# Serine/threonine-protein phosphatase 2A regulatory subunit A (MGAL_10B028679), Mytilus galloprovincialis [A0A8B6HB25]

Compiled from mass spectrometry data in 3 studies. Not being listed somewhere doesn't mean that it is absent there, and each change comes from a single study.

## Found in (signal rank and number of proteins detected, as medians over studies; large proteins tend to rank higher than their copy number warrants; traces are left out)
- gill — no. 150 of 3600 (1 study)
- oocytes — no. 200 of 2700 (1 study)
- hemocytes — no. 230 of 1100 (1 study)